**AP-3 complex subunit mu-2 (AP3M2) in Homo sapiens**

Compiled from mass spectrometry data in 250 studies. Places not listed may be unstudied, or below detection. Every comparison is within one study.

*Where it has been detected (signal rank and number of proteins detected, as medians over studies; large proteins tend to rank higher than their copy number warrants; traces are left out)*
- Mast97 cells	#980 of 8700 (1 study)
- MAST109 cells	#1000 of 8700 (1 study)
- KCNR cells	#1000 of 8700 (1 study)
- prefrontal cortex	#1000 of 8500 (1 study)
- white matter	#800 of 5200 (2 studies, 700 to 900)
- temporal cortex	#910 of 4800 (2 studies, 860 to 960)
- frontal cortex	#900 of 3900 (4 studies, 540 to 1300)
- cerebral cortex	#1200 of 5500 (5 studies, 1100 to 1600)
- premotor cortex	#1000 of 3700 (1 study)
- parietal cortex	#1200 of 3700 (1 study)
- iPSC-derived cardiomyocytes	#1600 of 6500 (3 studies, 1100 to 4400)
- occipital cortex	#1200 of 3800 (1 study)
- middle temporal gyrus	#1100 of 3200 (1 study)
- cerebellum	#1200 of 3700 (5 studies, 760 to 1400)
- temporal lobe	#1200 of 3800 (1 study)
- iPSC-derived cortical neurons	#1400 of 4600 (1 study)
- hippocampus	#1400 of 4100 (4 studies, 1200 to 2200)
- sensorimotor cortex	#1200 of 3200 (1 study)
- dorsolateral prefrontal cortex	#1200 of 2800 (1 study)
- gingival fibroblasts (Homo sapiens with Human alphaherpesvirus 1)	#1700 of 5200 (1 study)
- entorhinal cortex	#1600 of 4800 (1 study)
- medulla oblongata	#1300 of 2900 (1 study)
- hippocampal graft (Homo sapiens with Mus musculus)	#2100 of 7600 (1 study)
- amygdala	#1000 of 1700 (1 study)
- cerebellar cortex	#1000 of 1500 (1 study)
- iPSC-derived dopaminergic neurons	#2600 of 8800 (1 study)
- olfactory bulb	#1500 of 3000 (2 studies, 1400 to 1700)
- perirhinal cortex	#2000 of 4900 (1 study)
- CA1 region of hippocampus	#2200 of 5300 (1 study)
- substantia nigra	#2100 of 5000 (2 studies, 1900 to 2300)
- placenta barrier model	#2500 of 7000 (1 study)
- SNU-387 cells	#2400 of 6300 (2 studies, 1100 to 3700)
- iPSC-derived midbrain dopaminergic neurons	#2500 of 6800 (2 studies, 1900 to 3000)
- oocytes	#1300 of 1900 (1 study)
- BE(2)-C cells	#2700 of 7400 (1 study)
- brain	#2100 of 4700 (3 studies, 650 to 2700)
- SaOS-2 cells	#2300 of 5400 (2 studies, 69 to 4600)
- medulloblastoma tumor	#2900 of 8300 (1 study)
- MIA PaCa-2 cells	#2900 of 7800 (2 studies, 2100 to 3700)
- SW1463 cells	#3100 of 8600 (1 study)
- MNT-1 cells	#2500 of 5800 (2 studies, 1800 to 3300)
- dentate gyrus	#2400 of 4900 (1 study)
- brain organoids (Homo sapiens with Oropouche virus)	#2400 of 5200 (1 study)
- BJ-5ta cells	#2700 of 6400 (1 study)
- cultured breast cell line	#3000 of 6900 (1 study)
- COR-L24 cells	#3300 of 8500 (1 study)
- dermal fibroblasts	#2800 of 6100 (2 studies, 2200 to 3400)
- brainstem	#2300 of 4000 (1 study)
- medulloblastoma	#3200 of 7700 (2 studies, 2900 to 3600)
- Purkinje cells	#2200 of 3400 (1 study)
- germinal vesicle oocytes	#2900 of 6000 (1 study)
- cholangiocytes	#3300 of 7500 (1 study)
- D283 Med cells	#3700 of 9600 (1 study)
- KM12 cells	#3100 of 6700 (1 study)
- EGI-1 cells	#2900 of 5800 (1 study)
- 2-cell embryo	#3000 of 6100 (1 study)
- lentoid bodies	#3600 of 8700 (1 study)
- Huh7 cells	#3500 of 8200 (3 studies, 3500 to 5900)
- HMC3 cells	#3600 of 8200 (1 study)
- SK-N-BE(2) cells	#3500 of 7600 (1 study)
- intestinal organoid monolayers (Homo sapiens with microbial community)	#3200 of 6300 (1 study)
- brain microvascular endothelial cells	#2900 of 4900 (1 study)
- glioblastoma cells	#3500 of 7200 (3 studies, 3300 to 4500)
- LS174T cells	#3200 of 6000 (1 study)
- cortical organoids	#3100 of 5400 (2 studies, 2900 to 3200)
- cancer-associated fibroblasts	#3400 of 6700 (2 studies, 2600 to 4300)
- BT-549 cells	#3600 of 7200 (2 studies, 2900 to 4300)
- HPAC cells	#3300 of 6100 (1 study)
- high-grade glioma	#2900 of 4600 (1 study)
- HepG2 cells	#3900 of 8200 (8 studies, middle half 3300 to 4800)
- SK-MEL-28 cells	#4500 of 11000 (1 study)
- HLE-B3 cells	#2900 of 4600 (1 study)
- prostate cancer cells	#4000 of 8400 (2 studies, 2400 to 5500)
- T cells	#3200 of 5300 (2 studies, 3100 to 3200)
- HEK293 cells	#3800 of 7500 (16 studies, middle half 2700 to 4300)
- bone marrow mesenchymal stromal cells	#3300 of 5800 (1 study)
- intestinal organoid monolayers	#3500 of 6300 (1 study)
- iPSC-derived neurons	#3800 of 7500 (4 studies, 2900 to 4600)
- LM2 cells	#3800 of 7400 (1 study)
- HFFF2 cells	#3600 of 6700 (1 study)
- organotypic epidermis	#3600 of 6700 (1 study)
- SCaBER cells	#3300 of 5400 (1 study)
- prostate	#3000 of 4700 (2 studies, 1700 to 4300)
- MV4-11 cells	#4100 of 8400 (2 studies, 3400 to 4800)
- MCF10A cells	#4100 of 8300 (2 studies, 2500 to 5600)
- breast	#3900 of 7300 (1 study)
- thoracic aorta	#3800 of 6800 (1 study)
- skin fibroblasts	#3900 of 7300 (2 studies, 3700 to 4200)
- LS180 cells	#4900 of 11000 (1 study)
- melanoma cells	#4100 of 7400 (1 study)
- T-ALL cells	#4100 of 7500 (1 study)
- HT-29 cells	#4500 of 9100 (3 studies, 280 to 5900)
- HAP1 cells	#4200 of 7800 (4 studies, 2900 to 5100)
- MM.1S cells	#4000 of 7000 (3 studies, 3600 to 4300)
- SH-SY5Y cells	#4200 of 7500 (9 studies, middle half 2100 to 4800)
- HFFF2 cells (Homo sapiens with Human betaherpesvirus 5)	#4000 of 6800 (1 study)
- synovial fibroblasts	#3700 of 6000 (1 study)
- WM239A cells	#4100 of 7200 (1 study)
- SKOV3-IP1 cells	#3900 of 6300 (1 study)
- LX-2 cells	#4200 of 7300 (2 studies, 4100 to 4300)
- QBI-293 cells	#4100 of 7000 (1 study)
- induced neurons	#4300 of 7600 (3 studies, 3800 to 4400)
- Jurkat cells	#4400 of 7700 (5 studies, 3800 to 5700)
- cancer cell lines	#4200 of 7300 (1 study)
- K029A cells	#4000 of 6600 (1 study)
- osteoblasts	#4200 of 7100 (1 study)
- PSN1 cells	#4700 of 8900 (1 study)
- Hs 578T cells	#3700 of 5500 (1 study)
- HCT116 cells	#4600 of 8300 (5 studies, 2800 to 4900)
- MCF-7 cells	#4300 of 7300 (4 studies, 4000 to 4700)
- T47D cells	#4200 of 6900 (1 study)
- Ewing sarcoma cells	#4300 of 7300 (1 study)
- SW480 cells	#4700 of 8500 (3 studies, 3600 to 5500)
- iPSC-derived retinal pigment epithelium	#4500 of 7600 (1 study)
- midbrain organoids	#4100 of 6300 (1 study)
- RCC4 cells	#4100 of 6300 (1 study)
- kidney tubulointerstitium	#4300 of 6800 (1 study)
- lymphoma cell lines	#5000 of 9100 (1 study)
- A549 cells	#4600 of 7800 (6 studies, 2200 to 6300)
- articular chondrocytes	#4500 of 7200 (1 study)
- cervical squamous cell carcinoma cells	#4200 of 6300 (1 study)
- LP-1 cells	#4800 of 8100 (1 study)
- endothelial colony forming cells	#4800 of 8300 (1 study)
- liver endothelial cells	#4900 of 8400 (1 study)
- MFM223 and MDA-MB-231 cells	#4400 of 6900 (1 study)
- H441 cells	#4700 of 7700 (2 studies, 4300 to 5100)
- blood outgrowth endothelial cells	#4900 of 8300 (1 study)
- prostate cancer organoids	#4500 of 7100 (1 study)
- iPSC-derived macrophages	#5100 of 9100 (1 study)
- cerebral organoids	#4700 of 7500 (3 studies, 3000 to 4700)
- umbilical vein endothelial cells	#4400 of 6500 (1 study)
- A375 cells	#4900 of 8100 (3 studies, 2200 to 5300)
- patient-derived tumoroids	#4500 of 6600 (1 study)
- MDA-MB-231 cells	#5000 of 8200 (4 studies, 2900 to 5900)
- aortic endothelial cells	#5100 of 8600 (1 study)
- MDA-MB-468 cells	#5700 of 11000 (1 study)
- NCI-H929 cells	#5100 of 8500 (1 study)
- A2780 cells	#4800 of 7600 (2 studies, 4600 to 5100)
- giant cell tumor of bone cells	#4700 of 7000 (1 study)
- iPSC-derived midbrain progenitor cells	#4500 of 6700 (1 study)
- bone marrow mesenchymal stem cells	#4700 of 7100 (1 study)
- IMR-90 cells	#4800 of 7500 (1 study)
- Merkel cell carcinoma xenograft tumor (Homo sapiens with Mus musculus)	#5800 of 11000 (1 study)
- skin organoid epidermis	#4700 of 7100 (1 study)
- lung endothelial cells	#5200 of 8500 (1 study)
- HUVEC	#5200 of 8500 (1 study)
- HEK293T cells	#5100 of 8300 (8 studies, middle half 3100 to 5900)
- mobilized peripheral blood CD34+ cells	#5200 of 8300 (1 study)
- TT cells	#5100 of 8100 (1 study)
- glioma stem cells	#5300 of 8500 (2 studies, 4500 to 6100)
- osteosarcoma cells	#4900 of 7100 (1 study)
- brain endothelial cells	#5300 of 8500 (1 study)
- foreskin fibroblasts	#5500 of 9000 (1 study)
- EBC-1 cells	#4900 of 7100 (1 study)
- JJN-3 cells	#5400 of 8400 (1 study)
- kidney endothelial cells	#5400 of 8500 (1 study)
- microglia	#5000 of 7200 (1 study)
- cardiac endothelial cells	#5500 of 8400 (1 study)
- SK-MEL-147 cells	#5300 of 8000 (1 study)
- induced pluripotent stem cells	#5300 of 8000 (6 studies, 3100 to 6500)
- MEL202 R625G-DEG cells	#5300 of 7900 (1 study)
- LPS141 cells	#5500 of 8200 (1 study)
- A431 cells	#5400 of 7900 (1 study)
- DLD-1 cells	#5900 of 9300 (2 studies, 5800 to 5900)
- U2OS cells	#5900 of 9300 (2 studies, 5400 to 6400)
- LNCaP cells	#5700 of 8800 (1 study)
- leukemic stem/progenitor cells	#5400 of 7800 (1 study)
- NCI-H660 cells	#6000 of 9500 (1 study)
- ARPE-19 cells	#5600 of 8300 (1 study)
- mammary xenograft tumor (Homo sapiens with Mus musculus)	#5700 of 8300 (1 study)
- neural stem cells	#5700 of 8400 (2 studies, 4700 to 6700)
- HT-1080 cells	#6000 of 8900 (1 study)
- HEK293 Flp-In cells	#5900 of 8400 (1 study)
- embryonic stem cells	#6200 of 9300 (2 studies, 6100 to 6200)
- kidney tubular epithelial cells	#6300 of 9200 (1 study)
- embryoid bodies	#6600 of 9500 (1 study)
- 1321N1 cells	#7400 of 11000 (1 study)

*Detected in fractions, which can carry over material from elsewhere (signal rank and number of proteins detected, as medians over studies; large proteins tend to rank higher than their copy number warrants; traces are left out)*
- angular gyrus, sarkosyl-insoluble fraction	#300 of 7500 (1 study)
- angular gyrus, Sarkosyl-soluble fraction	#450 of 4000 (1 study)
- frontal cortex, sarkosyl-insoluble fraction	#610 of 2100 (1 study)
- cerebral cortex, synaptoneurosomes	#1200 of 5400 (1 study)
- cerebral cortex, microvessels	#1500 of 6100 (1 study)

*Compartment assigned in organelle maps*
- cytosol	HEK293 cells

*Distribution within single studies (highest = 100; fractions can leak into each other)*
- thyroid cancer cells 100, pleura cancer cell lines 53, skin cancer cell lines 45, central nervous system cancer cell lines 43, down to bone cancer cell lines 22
- HCC1954 cells 100, HCC1569 cells 99, BT-549 cells 49, HCC1937 cells 45, down to SK-BR-3 cells 22
- HCC1419 cells 100, BT-20 cells 59, HCC38 cells 58, MDA-MB-157 cells 53, down to T47D cells 37
- MDA-MB-453 cells 100, MDA-MB-231 cells 94, BT-549 cells 76, HCC1599 cells 66, down to HCC2157 cells 26
- ALL-PO cells 100, COG-LL-355h cells 97, MOLT-3 cells 89, COG-LL-356h cells 87, down to KARPAS-45 cells 26
- COR-L24 cells 100, TT cells 32, SU.86.86 cells 9
- SK-N-AS cells 100, Jurkat cells 59, CAL-33 cells 58, HEK293T cells 45
- SNU-387 cells 100, Huh7 cells 49, HLE cells 49, HLF cells 45, down to HuH-6 cells 7
- HPAC cells 100, MIA PaCa-2 cells 44, SW1990 cells 31, Panc 10.05 cells 10, down to PANC-1 cells 1
- SNU-387 cells 100, Huh7 cells 50, HLE cells 49, HLF cells 45, down to PH5CH-LTm cells 7

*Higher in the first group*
- thalidomide-degrader-resistant vs parental, in human A1847 ovarian cancer cells: quantified only in Thal-resistant (n=4)
- triple-negative breast tumor vs matched adjacent non-tumor tissue, in surgically resected breast tissue from patients with triple-negative breast cancer: 1.6-fold (n=9)
- SARS-CoV-2 infection (24 h) vs mock, in human Calu-3 cells: 1.4-fold (n=3)
- cortical organoids (IDMA medium) vs undifferentiated iPSCs, in 10-week cortical organoids differentiated from human induced pluripotent stem cells vs human induced pluripotent stem cells (UCLiOO017-A-1 line): 2.1-fold (n=3)
- cortical organoids (BrainPhys medium) vs undifferentiated iPSCs, in 10-week cortical organoids differentiated from human induced pluripotent stem cells vs human induced pluripotent stem cells (UCLiOO017-A-1 line): 2.6-fold (n=3)
- 120 days of differentiation vs undifferentiated stem cells, in human neocortex-derived neuroepithelial stem cell cultures: 2.4-fold (n=2)
- Ngn2-induced neurons (18 days) vs hiPSCs, in human hiPSC-derived Ngn2-induced neurons vs human hiPSCs: 4.9-fold (n=2)
- ATG12 knockout vs wild type, in day-12 induced neurons derived from human H9 embryonic stem cells: 1.5-fold (n=3)
- day 7 of neuronal induction vs undifferentiated iPSCs, in human iPSC-derived cells carrying doxycycline-inducible NGN2, cultured feeder-free: 1.9-fold (n=3)
- day 14 of neuronal induction vs undifferentiated iPSCs, in human iPSC-derived cells carrying doxycycline-inducible NGN2, cultured feeder-free: 2.5-fold (n=3)
- iPSC 201B7 vs parental dermal fibroblasts, in human induced pluripotent stem cells 201B7 vs human dermal fibroblasts HDF1388 in culture: 3.1-fold (n=3)
- day 7 of neuronal differentiation vs undifferentiated iPSCs, in human KOLF2.1J iPSCs differentiated into neurons in culture: 1.9-fold (n=5)
- day 10 of neuronal differentiation vs undifferentiated iPSCs, in human KOLF2.1J iPSCs differentiated into neurons in culture: 2.1-fold (n=5)
- day 14 of neuronal differentiation vs undifferentiated iPSCs, in human KOLF2.1J iPSCs differentiated into neurons in culture: 3-fold (n=5)
- day 21 of neuronal differentiation vs undifferentiated iPSCs, in human KOLF2.1J iPSCs differentiated into neurons in culture: 3.4-fold (n=5)
- day 28 of neuronal differentiation vs undifferentiated iPSCs, in human KOLF2.1J iPSCs differentiated into neurons in culture: 3.7-fold (n=5)
- differentiation day 4 (96 h) vs proliferating myoblasts (day -1), in immortalized human KM155C25 skeletal muscle satellite cells: 1.4-fold (n=3)
- tamoxifen-resistant (TAMR) vs parental, both serum-starved and unstimulated, in human MCF7 breast cancer cells: 1.5-fold (n=3)
- cisplatin-resistant vs cisplatin-sensitive, in human MDA-MB-231 triple-negative breast cancer cells: quantified only in cisplatin resistant (n=3)
- palbociclib 6 days vs 2 days, in human RPE1 cells arrested in G1 with palbociclib: 1.3-fold (n=3)
- 10 µM TBBPA vs DMSO (8 days), in in vitro differentiated human SGBS adipocytes: 1.7-fold (n=4)
- 10 µM TCBPA vs DMSO (8 days), in in vitro differentiated human SGBS adipocytes: 1.6-fold (n=4)
- MZ1-resistant vs parental, in human SUM159 breast cancer cells: 1.7-fold (n=4)
- day 90 vs day 60, in intact dorsal forebrain-enriched telencephalic organoids grown from human H9 embryonic stem cells: 1.4-fold (n=3)
- PMA-differentiated M0 macrophages vs undifferentiated THP-1 monocytes, in PMA-differentiated human THP-1 macrophages vs human THP-1 cells: 2.2-fold (n=3)
- temozolomide for 6 days vs untreated, in human U251 glioblastoma cells under continuous temozolomide treatment: 1.8-fold (n=5)

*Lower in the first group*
- c9+FTLD-TDP vs healthy control, in brain tissue from human donors: 1.8-fold (n=10)
- development group (neonates and infants) vs children and adults, in brain microvessels isolated from post-mortem human cortex: 1.7-fold (n=10)
- 30 days of differentiation vs undifferentiated stem cells, in human neocortex-derived neuroepithelial stem cell cultures: 6.1-fold (n=3)
- 90 days of differentiation vs undifferentiated stem cells, in human neocortex-derived neuroepithelial stem cell cultures: 3.4-fold (n=3)
- invasive carcinoma vs FOXJ1-negative epithelium, in laser-microdissected epithelial cells from human fallopian tube lesions and high-grade serous carcinoma: 1.8-fold (n=6)
- Alzheimer's disease (Braak 4-6) vs non-demented controls (Braak 0-3), in frontal cortex tissue homogenates from human donors: 1.6-fold (n=30)
- cerebral amyloid angiopathy vs non-demented controls (Braak 0-3), in frontal cortex tissue homogenates from human donors: 1.8-fold (n=5)
- day 1 vs day 0 of neuronal differentiation, in H9 human embryonic stem cells differentiating into induced neurons by NGN2 induction: 2-fold (n=2)
- day 2 vs day 0 of neuronal differentiation, in H9 human embryonic stem cells differentiating into induced neurons by NGN2 induction: 1.9-fold (n=2)
- day 8 vs day 0 of neuronal differentiation, in H9 human embryonic stem cells differentiating into induced neurons by NGN2 induction: 1.7-fold (n=2)
- day 60 vs day 5 of maturation, wild type, in human iPSC-derived cardiomyocytes: 11-fold (n=3)
- day 60 vs day 5 of maturation, cTnC D65A mutant, in human iPSC-derived cardiomyocytes: 3.2-fold (n=3)
- day 7 of differentiation vs day 0 iPSCs, in human Ff-I01 iPSCs differentiated into hepatocyte-like cells in 2D culture: 1.9-fold (n=3)
- day 21 of differentiation vs day 0 iPSCs, in human Ff-I01 iPSCs differentiated into hepatocyte-like cells in 2D culture: 2.4-fold (n=3)
- chronic BRAF-inhibitor resistant vs parental, both DMSO-treated, in human K029A melanoma cells: 1.4-fold (n=3)
- VZV infection (30 h) vs uninfected, in human SK-N-BE2 neuroblastoma cells: 1.5-fold (n=4)
- 500 nM decitabine vs untreated, in human SKOV3-IP1 ovarian cancer cells: 3.3-fold (n=3)

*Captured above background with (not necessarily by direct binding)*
- His-VAPA pull-down vs His-GFP alone, in His-tag pull-downs from cultured human cells: 6.6-fold (n=4)
- SH-SZT2 pull-down (starved) vs SH-GFP pull-down, in anti-Strep pull-downs from human HEK293 Flp-In T-REx cells inducibly expressing SH-tagged bait: quantified only in SZT2 starved (n=6)
- H1.2 pull-down vs empty beads, in Strep-Tactin pull-downs from human HEK293T cell lysate: quantified only in H1.2 (n=3)
- 3D spheres enriched for cancer stem cells vs adherent 2D culture, in primary high-grade serous ovarian cancer cells derived from patient ascites and cultured ex vivo: 2.1-fold (n=10)

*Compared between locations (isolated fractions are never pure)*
- nucleus vs cytosol, resting cells, in Homo sapiens CD4+ T cells: 3.4-fold lower (n=3)
- membrane/organelle fraction vs cytosol, resting cells, in Homo sapiens CD4+ T cells: 2.2-fold lower (n=3)
- isolated cerebral vessels vs bulk cortical tissue, in cortical brain tissue of healthy adult humans: 2.7-fold lower (n=4)
- FOXJ1-positive vs FOXJ1-negative epithelium, in laser-microdissected epithelial cells from human fallopian tube lesions and high-grade serous carcinoma: 1.6-fold higher (n=25)
- foreskin fibroblasts vs HS980 embryonic stem cells, in Homo sapiens: 1.5-fold higher (n=3)
- HLE cells vs PH5CH hepatocytes, in Homo sapiens: 2.5-fold higher (n=3)
- white matter vs cortex in control brain, in laser-microdissected formalin-fixed post-mortem human brain tissue: 3.7-fold lower (n=3)